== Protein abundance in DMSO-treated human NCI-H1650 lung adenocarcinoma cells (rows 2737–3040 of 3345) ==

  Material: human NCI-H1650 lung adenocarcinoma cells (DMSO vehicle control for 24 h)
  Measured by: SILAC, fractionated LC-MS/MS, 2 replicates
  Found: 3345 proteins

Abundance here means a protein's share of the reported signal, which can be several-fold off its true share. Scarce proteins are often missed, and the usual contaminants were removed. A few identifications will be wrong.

2737. ISCU (Iron-sulfur cluster assembly enzyme ISCU) [5.4 ppm]
2738. GEMIN4 (Gem-associated protein 4) [5.4 ppm]
2739. AFDN (Afadin) [5.3 ppm, detected in 1 of 2]
2740. CIRBP (Cold-inducible RNA-binding protein) [5.3 ppm]
2741. UTP18 (U3 small nucleolar RNA-associated protein 18 homolog) [5.3 ppm]
2742. TEX10 (Testis-expressed protein 10) [5.3 ppm]
2743. GTF3C1 (General transcription factor 3C polypeptide 1) [5.3 ppm]
2744. PIP4K2A (Phosphatidylinositol 5-phosphate 4-kinase type-2 alpha) [5.3 ppm, detected in 1 of 2]
2745. NP_001189488.1 (CHURC1-FNTB protein isoform 1) [5.3 ppm]
2746. RBM12B (RNA-binding protein 12B) [5.3 ppm]
2747. POLR1A (DNA-directed RNA polymerase I subunit RPA1) [5.2 ppm]
2748. AFAP1L2 (Actin filament-associated protein 1-like 2) [5.2 ppm]
2749. BCKDHA (2-oxoisovalerate dehydrogenase subunit alpha, mitochondrial) [5.2 ppm]
2750. PUS1 (Pseudouridylate synthase 1 homolog) [5.2 ppm]
2751. EXOC5 (Exocyst complex component 5) [5.2 ppm]
2752. GNL2 (Nucleolar GTP-binding protein 2) [5.2 ppm]
2753. MAD2L1 (Mitotic spindle assembly checkpoint protein MAD2A) [5.2 ppm, detected in 1 of 2]
2754. HSD17B11 (Estradiol 17-beta-dehydrogenase 11) [5.2 ppm]
2755. CASP3 (Caspase-3) [5.2 ppm, detected in 1 of 2]
2756. PEG10 (Retrotransposon-derived protein PEG10) [5.2 ppm]
2757. MAPKAPK2/MAPKAPK3 (MAP kinase-activated protein kinase 2) [5.2 ppm]
2758. YIF1A (Protein YIF1A) [5.1 ppm]
2759. SPECC1L (Cytospin-A) [5.1 ppm]
2760. HAGH (Hydroxyacylglutathione hydrolase, mitochondrial) [5.1 ppm]
2761. KEAP1 (Kelch-like ECH-associated protein 1) [5.1 ppm]
2762. FGF2 (Fibroblast growth factor 2) [5.1 ppm]
2763. UBE2Q1 (Ubiquitin-conjugating enzyme E2 Q1) [5.1 ppm]
2764. AK6 (Adenylate kinase isoenzyme 6) [5.1 ppm]
2765. STIM1 (Stromal interaction molecule 1) [5 ppm]
2766. WDHD1 (WD repeat and HMG-box DNA-binding protein 1) [5 ppm]
2767. ACOX1 (Peroxisomal acyl-coenzyme A oxidase 1) [5 ppm]
2768. SPG21 (Maspardin) [5 ppm]
2769. EFHD1 (EF-hand domain-containing protein D1) [5 ppm, detected in 1 of 2]
2770. C5orf22 (UPF0489 protein C5orf22) [5 ppm]
2771. BCAT2 (Branched-chain-amino-acid aminotransferase, mitochondrial) [5 ppm]
2772. PIGS (GPI-anchor transamidase component PIGS) [5 ppm]
2773. MIA3 (Transport and Golgi organization protein 1 homolog) [5 ppm]
2774. UHRF1 (E3 ubiquitin-protein ligase UHRF1) [5 ppm]
2775. IFI35 (Interferon-induced 35 kDa protein) [5 ppm]
2776. ATF7 (Cyclic AMP-dependent transcription factor ATF-7) [5 ppm]
2777. BACC1 (BPTF-associated chromatin complex component 1) [4.9 ppm]
2778. NCAPG2 (Condensin-2 complex subunit G2) [4.9 ppm]
2779. ASS1 (Argininosuccinate synthase) [4.9 ppm]
2780. KIF3B (Kinesin-like protein KIF3B) [4.9 ppm, detected in 1 of 2]
2781. MFF (Mitochondrial fission factor) [4.9 ppm]
2782. TOR1A (Torsin-1A) [4.9 ppm]
2783. S100A14 (Protein S100-A14) [4.9 ppm, detected in 1 of 2]
2784. DIP2B (Disco-interacting protein 2 homolog B) [4.9 ppm]
2785. COMMD4 (COMM domain-containing protein 4) [4.9 ppm]
2786. KIAA1217 (Sickle tail protein homolog) [4.9 ppm]
2787. SLC12A4 (Solute carrier family 12 member 4) [4.9 ppm]
2788. PLEK2 (Pleckstrin-2) [4.9 ppm]
2789. DHX37 (Probable ATP-dependent RNA helicase DHX37) [4.9 ppm]
2790. MAP4K4 (Mitogen-activated protein kinase kinase kinase kinase 4) [4.9 ppm, detected in 1 of 2]
2791. PPP2R5E (Serine/threonine-protein phosphatase 2A 56 kDa regulatory subunit epsilon isoform) [4.8 ppm]
2792. ALAD (Delta-aminolevulinic acid dehydratase) [4.8 ppm]
2793. PAF1 (RNA polymerase II-associated factor 1 homolog) [4.8 ppm, detected in 1 of 2]
2794. AKAP13 (A-kinase anchor protein 13) [4.8 ppm]
2795. EMC10 (ER membrane protein complex subunit 10) [4.8 ppm]
2796. PDK3 ([Pyruvate dehydrogenase (acetyl-transferring)] kinase isozyme 3, mitochondrial) [4.8 ppm]
2797. ECSIT (Evolutionarily conserved signaling intermediate in Toll pathway, mitochondrial) [4.8 ppm, detected in 1 of 2]
2798. DCTN5 (Dynactin subunit 5) [4.8 ppm]
2799. PITHD1 (PITH domain-containing protein 1) [4.8 ppm]
2800. EIPR1 (EARP and GARP complex-interacting protein 1) [4.8 ppm, detected in 1 of 2]
2801. ITPR2 (Inositol 1,4,5-trisphosphate-gated calcium channel ITPR2) [4.7 ppm]
2802. CD276 (CD276 antigen) [4.7 ppm]
2803. TUBGCP2 (Gamma-tubulin complex component 2) [4.7 ppm]
2804. S100A16 (Protein S100-A16) [4.7 ppm]
2805. NDC1 (Nucleoporin NDC1) [4.7 ppm]
2806. ATP5MG (ATP synthase F(0) complex subunit g, mitochondrial) [4.7 ppm, detected in 1 of 2]
2807. NT5DC2 (5'-nucleotidase domain-containing protein 2) [4.7 ppm]
2808. PUM2 (Pumilio homolog 2) [4.7 ppm]
2809. RHOT2 (Mitochondrial Rho GTPase 2) [4.7 ppm]
2810. NAB2 (NGFI-A-binding protein 2) [4.6 ppm]
2811. QPRT (Nicotinate-nucleotide pyrophosphorylase [carboxylating]) [4.6 ppm]
2812. PRSS23 (Serine protease 23) [4.6 ppm]
2813. NT5C3A (Cytosolic 5'-nucleotidase 3A) [4.6 ppm]
2814. MRPL18 (Large ribosomal subunit protein uL18m) [4.6 ppm]
2815. NMT2 (Glycylpeptide N-tetradecanoyltransferase 2) [4.6 ppm]
2816. FRG1 (Protein FRG1) [4.6 ppm]
2817. MTX1 (Metaxin-1) [4.6 ppm]
2818. APPL1 (DCC-interacting protein 13-alpha) [4.6 ppm]
2819. HARS2 (Histidine--tRNA ligase, mitochondrial) [4.6 ppm]
2820. TRAF2 (TNF receptor-associated factor 2) [4.5 ppm]
2821. MAP2K4 (Dual specificity mitogen-activated protein kinase kinase 4) [4.5 ppm, detected in 1 of 2]
2822. ESF1 (ESF1 homolog) [4.5 ppm]
2823. TMF1 (TATA element modulatory factor) [4.5 ppm]
2824. AKT2 (RAC-beta serine/threonine-protein kinase) [4.5 ppm, detected in 1 of 2]
2825. CHMP1A (Charged multivesicular body protein 1a) [4.5 ppm]
2826. NDUFA2 (NADH dehydrogenase [ubiquinone] 1 alpha subcomplex subunit 2) [4.5 ppm]
2827. STRBP (Spermatid perinuclear RNA-binding protein) [4.5 ppm]
2828. LTV1 (Protein LTV1 homolog) [4.5 ppm, detected in 1 of 2]
2829. NELFCD (Negative elongation factor C/D) [4.5 ppm]
2830. SMN1 (Survival motor neuron protein) [4.5 ppm]
2831. DARS2 (Aspartate--tRNA ligase, mitochondrial) [4.4 ppm]
2832. GAK (Cyclin-G-associated kinase) [4.4 ppm]
2833. MMUT (Methylmalonyl-CoA mutase, mitochondrial) [4.4 ppm]
2834. CAV2 (Caveolin-2) [4.4 ppm]
2835. PDCD11 (Protein RRP5 homolog) [4.4 ppm]
2836. CDC42BPB (Serine/threonine-protein kinase MRCK beta) [4.4 ppm]
2837. SMARCD1/SMARCD3 (SWI/SNF-related matrix-associated actin-dependent regulator of chromatin subfamily D member 1) [4.3 ppm]
2838. EFEMP1 (EGF-containing fibulin-like extracellular matrix protein 1) [4.3 ppm]
2839. WDR75 (WD repeat-containing protein 75) [4.3 ppm]
2840. IRF2BPL (Probable E3 ubiquitin-protein ligase IRF2BPL) [4.3 ppm, detected in 1 of 2]
2841. ADD3 (Gamma-adducin) [4.3 ppm]
2842. MED17 (Mediator of RNA polymerase II transcription subunit 17) [4.3 ppm]
2843. VPS33A (Vacuolar protein sorting-associated protein 33A) [4.3 ppm, detected in 1 of 2]
2844. SLC44A1 (Choline transporter-like protein 1) [4.3 ppm, detected in 1 of 2]
2845. CIT (Citron Rho-interacting kinase) [4.3 ppm]
2846. ARMT1 (Damage-control phosphatase ARMT1) [4.3 ppm]
2847. PHF10 (PHD finger protein 10) [4.3 ppm]
2848. IBTK (Inhibitor of Bruton tyrosine kinase) [4.3 ppm]
2849. NUP50 (Nuclear pore complex protein Nup50) [4.3 ppm]
2850. TRMT10C (tRNA methyltransferase 10 homolog C) [4.3 ppm, detected in 1 of 2]
2851. SLC7A1/SLC7A2 (High affinity cationic amino acid transporter 1) [4.3 ppm]
2852. LRRFIP2 (Leucine-rich repeat flightless-interacting protein 2) [4.3 ppm, detected in 1 of 2]
2853. PACSIN3 (Protein kinase C and casein kinase substrate in neurons protein 3) [4.2 ppm]
2854. PARN (Poly(A)-specific ribonuclease PARN) [4.2 ppm]
2855. SPATS2L (SPATS2-like protein) [4.2 ppm, detected in 1 of 2]
2856. EXOC4 (Exocyst complex component 4) [4.2 ppm]
2857. CCS (Copper chaperone for superoxide dismutase) [4.2 ppm]
2858. PPWD1 (Peptidylprolyl isomerase domain and WD repeat-containing protein 1) [4.2 ppm, detected in 1 of 2]
2859. IGF2 (Insulin-like growth factor 2) [4.2 ppm]
2860. NACC2 (Nucleus accumbens-associated protein 2) [4.2 ppm, detected in 1 of 2]
2861. MRPL23 (Large ribosomal subunit protein uL23m) [4.2 ppm]
2862. CBL (E3 ubiquitin-protein ligase CBL) [4.2 ppm]
2863. UBP1/TFCP2 (Upstream-binding protein 1) [4.1 ppm]
2864. NOC4L (Nucleolar complex protein 4 homolog) [4.1 ppm]
2865. PPCS (Phosphopantothenate--cysteine ligase) [4.1 ppm]
2866. MED22 (Mediator of RNA polymerase II transcription subunit 22) [4.1 ppm]
2867. CD47 (Leukocyte surface antigen CD47) [4.1 ppm, detected in 1 of 2]
2868. ERGIC2 (Endoplasmic reticulum-Golgi intermediate compartment protein 2) [4.1 ppm]
2869. NCSTN (Nicastrin) [4.1 ppm]
2870. PCID2 (PCI domain-containing protein 2) [4.1 ppm]
2871. RFC1 (Replication factor C subunit 1) [4.1 ppm]
2872. PREPL (Prolyl endopeptidase-like) [4 ppm, detected in 1 of 2]
2873. EXOSC6 (Exosome complex component MTR3) [4 ppm]
2874. RHBDD2 (Rhomboid domain-containing protein 2) [4 ppm]
2875. EARS2 (Nondiscriminating glutamyl-tRNA synthetase EARS2, mitochondrial) [4 ppm]
2876. ATP6AP1 (V-type proton ATPase subunit S1) [4 ppm]
2877. RNF181 (E3 ubiquitin-protein ligase RNF181) [4 ppm]
2878. CWC22 (Pre-mRNA-splicing factor CWC22 homolog) [4 ppm]
2879. ATP5MK (ATP synthase F(0) complex subunit k, mitochondrial) [4 ppm, detected in 1 of 2]
2880. PEX5 (Peroxisomal targeting signal 1 receptor) [4 ppm]
2881. VRK1 (Serine/threonine-protein kinase VRK1) [4 ppm, detected in 1 of 2]
2882. MRPS9 (Small ribosomal subunit protein uS9m) [4 ppm]
2883. TMEM167A (Protein kish-A) [3.9 ppm, detected in 1 of 2]
2884. TMEM126A (Transmembrane protein 126A) [3.9 ppm]
2885. LMO7 (LIM domain only protein 7) [3.9 ppm]
2886. SLC30A1 (Proton-coupled zinc antiporter SLC30A1) [3.9 ppm, detected in 1 of 2]
2887. GSDME (Gasdermin-E) [3.9 ppm]
2888. CDIPT (CDP-diacylglycerol--inositol 3-phosphatidyltransferase) [3.9 ppm, detected in 1 of 2]
2889. CDK7 (Cyclin-dependent kinase 7) [3.9 ppm]
2890. VPS4A (Vacuolar protein sorting-associated protein 4A) [3.9 ppm]
2891. CTCF (Transcriptional repressor CTCF) [3.9 ppm]
2892. TOLLIP (Toll-interacting protein) [3.9 ppm, detected in 1 of 2]
2893. ANAPC1 (Anaphase-promoting complex subunit 1) [3.9 ppm]
2894. CCDC168 (Leucine-rich repeat transmembrane protein CCDC168) [3.9 ppm, detected in 1 of 2]
2895. PEF1 (Peflin) [3.9 ppm]
2896. SMARCA1 (SWI/SNF-related matrix-associated actin-dependent regulator of chromatin subfamily A member 1) [3.9 ppm]
2897. ANAPC4 (Anaphase-promoting complex subunit 4) [3.8 ppm]
2898. TBL1X (F-box-like/WD repeat-containing protein TBL1X) [3.8 ppm]
2899. MYO5A (Unconventional myosin-Va) [3.8 ppm]
2900. LRRC41 (Leucine-rich repeat-containing protein 41) [3.8 ppm]
2901. RBBP6 (E3 ubiquitin-protein ligase RBBP6) [3.8 ppm]
2902. MRPL21 (Large ribosomal subunit protein bL21m) [3.8 ppm]
2903. NMRAL1 (NmrA-like family domain-containing protein 1) [3.8 ppm]
2904. SETD3 (Actin-histidine N-methyltransferase) [3.8 ppm]
2905. RFX1 (MHC class II regulatory factor RFX1) [3.8 ppm]
2906. RRAS2 (Ras-related protein R-Ras2) [3.8 ppm, detected in 1 of 2]
2907. NUP58 (Nucleoporin p58/p45) [3.8 ppm]
2908. EHMT2 (Histone-lysine N-methyltransferase EHMT2) [3.8 ppm]
2909. RGPD3/RGPD4/RGPD8/… (RanBP2-like and GRIP domain-containing protein 3) [3.8 ppm, detected in 1 of 2]
2910. FTSJ1 (tRNA (cytidine(32)/guanosine(34)-2'-O)-methyltransferase) [3.8 ppm]
2911. SLAIN2 (SLAIN motif-containing protein 2) [3.8 ppm]
2912. POLA2 (DNA polymerase alpha subunit B) [3.8 ppm]
2913. SNAPIN (SNARE-associated protein Snapin) [3.8 ppm]
2914. TRMT1L (tRNA (guanine(27)-N(2))-dimethyltransferase) [3.8 ppm]
2915. NFIC/NFIA (Nuclear factor 1 C-type) [3.7 ppm, detected in 1 of 2]
2916. C11orf68 (UPF0696 protein C11orf68) [3.7 ppm]
2917. COPG2 (Coatomer subunit gamma-2) [3.7 ppm]
2918. MRPS17 (Small ribosomal subunit protein uS17m) [3.7 ppm]
2919. PLCB3 (1-phosphatidylinositol 4,5-bisphosphate phosphodiesterase beta-3) [3.7 ppm]
2920. NTPCR (Cancer-related nucleoside-triphosphatase) [3.7 ppm]
2921. FKBP14 (Peptidyl-prolyl cis-trans isomerase FKBP14) [3.7 ppm, detected in 1 of 2]
2922. STAT6 (Signal transducer and activator of transcription 6) [3.7 ppm]
2923. TUT1 (Speckle targeted PIP5K1A-regulated poly(A) polymerase) [3.7 ppm]
2924. MRPL19 (Large ribosomal subunit protein bL19m) [3.7 ppm]
2925. CWF19L1 (CWF19-like protein 1) [3.7 ppm]
2926. NUP54 (Nucleoporin p54) [3.7 ppm, detected in 1 of 2]
2927. TRIM16 (Tripartite motif-containing protein 16) [3.6 ppm]
2928. CDCA3 (Cell division cycle-associated protein 3) [3.6 ppm, detected in 1 of 2]
2929. BRCC3 (Lys-63-specific deubiquitinase BRCC36) [3.6 ppm, detected in 1 of 2]
2930. HMG20A (High mobility group protein 20A) [3.6 ppm]
2931. EPS15L1 (Epidermal growth factor receptor substrate 15-like 1) [3.6 ppm]
2932. USP8 (Ubiquitin carboxyl-terminal hydrolase 8) [3.6 ppm]
2933. STK38 (Serine/threonine-protein kinase 38) [3.6 ppm]
2934. GPSM1 (G-protein-signaling modulator 1) [3.6 ppm]
2935. ECHDC1 (Ethylmalonyl-CoA decarboxylase) [3.6 ppm]
2936. MEAK7 (MTOR-associated protein MEAK7) [3.6 ppm, detected in 1 of 2]
2937. LDLR (Low-density lipoprotein receptor) [3.6 ppm]
2938. RAD1 (Cell cycle checkpoint protein RAD1) [3.6 ppm]
2939. GOLM2 (Protein GOLM2) [3.5 ppm]
2940. PAK4 (Serine/threonine-protein kinase PAK 4) [3.5 ppm, detected in 1 of 2]
2941. HCCS (Holocytochrome c-type synthase) [3.5 ppm, detected in 1 of 2]
2942. PRKAG1 (5'-AMP-activated protein kinase subunit gamma-1) [3.5 ppm]
2943. PMVK (Phosphomevalonate kinase) [3.5 ppm]
2944. GCDH (Glutaryl-CoA dehydrogenase, mitochondrial) [3.5 ppm, detected in 1 of 2]
2945. RCOR1/RCOR3 (REST corepressor 1) [3.5 ppm, detected in 1 of 2]
2946. CDC27 (Cell division cycle protein 27 homolog) [3.5 ppm]
2947. CIAO2B (Cytosolic iron-sulfur assembly component 2B) [3.5 ppm, detected in 1 of 2]
2948. RNMT (mRNA cap guanine-N(7) methyltransferase) [3.5 ppm]
2949. NT5DC1 (5'-nucleotidase domain-containing protein 1) [3.4 ppm, detected in 1 of 2]
2950. NP_065965.4 (protein ALO17 isoform 1) [3.4 ppm, detected in 1 of 2]
2951. VPS51 (Vacuolar protein sorting-associated protein 51 homolog) [3.4 ppm]
2952. ALG2 (Alpha-1,3/1,6-mannosyltransferase ALG2) [3.4 ppm, detected in 1 of 2]
2953. PRC1 (Protein regulator of cytokinesis 1) [3.4 ppm]
2954. MRPS30 (Large ribosomal subunit protein mL65) [3.4 ppm]
2955. NELFE (Negative elongation factor E) [3.4 ppm]
2956. ELAVL2/ELAVL4 (ELAV-like protein 2) [3.4 ppm]
2957. RSRC2 (Arginine/serine-rich coiled-coil protein 2) [3.4 ppm]
2958. FECH (Ferrochelatase, mitochondrial) [3.4 ppm]
2959. GABARAPL2 (Gamma-aminobutyric acid receptor-associated protein-like 2) [3.4 ppm]
2960. NUBP1 (Cytosolic Fe-S cluster assembly factor NUBP1) [3.4 ppm]
2961. SEZ6L2 (Seizure 6-like protein 2) [3.4 ppm]
2962. DDX49 (Probable ATP-dependent RNA helicase DDX49) [3.4 ppm]
2963. ARHGEF7 (Rho guanine nucleotide exchange factor 7) [3.4 ppm]
2964. GPKOW (G-patch domain and KOW motifs-containing protein) [3.3 ppm, detected in 1 of 2]
2965. ACY1 (Aminoacylase-1) [3.3 ppm]
2966. GTF3C2 (General transcription factor 3C polypeptide 2) [3.3 ppm]
2967. ETFDH (Electron transfer flavoprotein-ubiquinone oxidoreductase, mitochondrial) [3.3 ppm, detected in 1 of 2]
2968. SLC4A7 (Sodium bicarbonate cotransporter 3) [3.3 ppm]
2969. KAT7 (Histone acetyltransferase KAT7) [3.3 ppm]
2970. HIBCH (3-hydroxyisobutyryl-CoA hydrolase, mitochondrial) [3.3 ppm, detected in 1 of 2]
2971. SDF2L1 (Stromal cell-derived factor 2-like protein 1) [3.3 ppm]
2972. ITGA2 (Integrin alpha-2) [3.3 ppm]
2973. CEBPZ (CCAAT/enhancer-binding protein zeta) [3.3 ppm]
2974. VAMP7 (Vesicle-associated membrane protein 7) [3.3 ppm, detected in 1 of 2]
2975. MRPS6 (Small ribosomal subunit protein bS6m) [3.3 ppm, detected in 1 of 2]
2976. NDUFS5 (NADH dehydrogenase [ubiquinone] iron-sulfur protein 5) [3.3 ppm]
2977. SPDL1 (Protein Spindly) [3.3 ppm]
2978. TMEM237 (Transmembrane protein 237) [3.2 ppm]
2979. HDHD5 (Haloacid dehalogenase-like hydrolase domain-containing 5) [3.2 ppm, detected in 1 of 2]
2980. CYP20A1 (Cytochrome P450 20A1) [3.2 ppm]
2981. TFIP11 (Tuftelin-interacting protein 11) [3.2 ppm]
2982. TMEM214 (Transmembrane protein 214) [3.2 ppm]
2983. DIDO1 (Death-inducer obliterator 1) [3.2 ppm]
2984. GTF3C3 (General transcription factor 3C polypeptide 3) [3.2 ppm, detected in 1 of 2]
2985. SLC12A2 (Solute carrier family 12 member 2) [3.2 ppm, detected in 1 of 2]
2986. DNAJB12 (DnaJ homolog subfamily B member 12) [3.2 ppm, detected in 1 of 2]
2987. TXNL4A (Thioredoxin-like protein 4A) [3.2 ppm, detected in 1 of 2]
2988. DDX19B (ATP-dependent RNA helicase DDX19B) [3.2 ppm, detected in 1 of 2]
2989. MRFAP1 (MORF4 family-associated protein 1) [3.2 ppm, detected in 1 of 2]
2990. SNX17 (Sorting nexin-17) [3.2 ppm]
2991. FBXO22 (F-box only protein 22) [3.2 ppm]
2992. ANKHD1 (Ankyrin repeat and KH domain-containing protein 1) [3.2 ppm]
2993. FAT1 (Protocadherin Fat 1) [3.2 ppm]
2994. WDR70 (WD repeat-containing protein 70) [3.2 ppm]
2995. NIPBL (Nipped-B-like protein) [3.2 ppm]
2996. RELCH (RAB11-binding protein RELCH) [3.1 ppm]
2997. CYP51A1 (Lanosterol 14-alpha demethylase) [3.1 ppm]
2998. SBNO1 (Protein strawberry notch homolog 1) [3.1 ppm]
2999. C17orf75 (Protein Njmu-R1) [3.1 ppm]
3000. CERT1 (Ceramide transfer protein) [3.1 ppm, detected in 1 of 2]
3001. RBM5 (RNA-binding protein 5) [3.1 ppm]
3002. ACADM (Medium-chain specific acyl-CoA dehydrogenase, mitochondrial) [3.1 ppm]
3003. SLC27A4 (Long-chain fatty acid transport protein 4) [3.1 ppm]
3004. IPO11 (Importin-11) [3.1 ppm]
3005. KCTD15 (BTB/POZ domain-containing protein KCTD15) [3.1 ppm]
3006. EIF1AD (Probable RNA-binding protein EIF1AD) [3.1 ppm, detected in 1 of 2]
3007. TAPBP (Tapasin) [3.1 ppm, detected in 1 of 2]
3008. ARMCX3 (Armadillo repeat-containing X-linked protein 3) [3.1 ppm, detected in 1 of 2]
3009. PDP1 ([Pyruvate dehydrogenase [acetyl-transferring]]-phosphatase 1, mitochondrial) [3.1 ppm]
3010. MRPL50 (Large ribosomal subunit protein mL50) [3.1 ppm, detected in 1 of 2]
3011. ERAL1 (GTPase Era, mitochondrial) [3.1 ppm]
3012. OGDHL (2-oxoglutarate dehydrogenase-like, mitochondrial) [3.1 ppm]
3013. LEO1 (RNA polymerase-associated protein LEO1) [3.1 ppm]
3014. MAN1B1 (Endoplasmic reticulum mannosyl-oligosaccharide 1,2-alpha-mannosidase) [3.1 ppm, detected in 1 of 2]
3015. ADAM10 (Disintegrin and metalloproteinase domain-containing protein 10) [3.1 ppm]
3016. TBC1D5 (TBC1 domain family member 5) [3.1 ppm]
3017. TXNDC15 (Thioredoxin domain-containing protein 15) [3.1 ppm]
3018. MTOR (Serine/threonine-protein kinase mTOR) [3.1 ppm]
3019. MAPKAP1 (Target of rapamycin complex 2 subunit MAPKAP1) [3 ppm]
3020. BSDC1 (BSD domain-containing protein 1) [3 ppm]
3021. FHIP2A (FHF complex subunit HOOK interacting protein 2A) [3 ppm]
3022. MISP (Mitotic interactor and substrate of PLK1) [3 ppm, detected in 1 of 2]
3023. RNGTT (mRNA-capping enzyme) [3 ppm]
3024. MDC1 (Mediator of DNA damage checkpoint protein 1) [3 ppm]
3025. AAAS (Aladin) [3 ppm]
3026. PLPBP (Pyridoxal phosphate homeostasis protein) [3 ppm]
3027. TP53BP2 (Apoptosis-stimulating of p53 protein 2) [3 ppm, detected in 1 of 2]
3028. RPRD2 (Regulation of nuclear pre-mRNA domain-containing protein 2) [3 ppm]
3029. ARGLU1 (Arginine and glutamate-rich protein 1) [2.9 ppm]
3030. CHMP7 (Charged multivesicular body protein 7) [2.9 ppm]
3031. C11orf54 (Ester hydrolase C11orf54) [2.9 ppm]
3032. ANK2 (Ankyrin-2) [2.9 ppm]
3033. DCK (Deoxycytidine kinase) [2.9 ppm]
3034. ERCC6L (DNA excision repair protein ERCC-6-like) [2.9 ppm]
3035. ISOC2 (Isochorismatase domain-containing protein 2) [2.9 ppm]
3036. TBC1D13 (TBC1 domain family member 13) [2.9 ppm]
3037. DNAJB14 (DnaJ homolog subfamily B member 14) [2.9 ppm]
3038. RAD51 (DNA repair protein RAD51 homolog 1) [2.9 ppm]
3039. GINS3 (DNA replication complex GINS protein PSF3) [2.9 ppm]
3040. HDAC3 (Histone deacetylase 3) [2.8 ppm]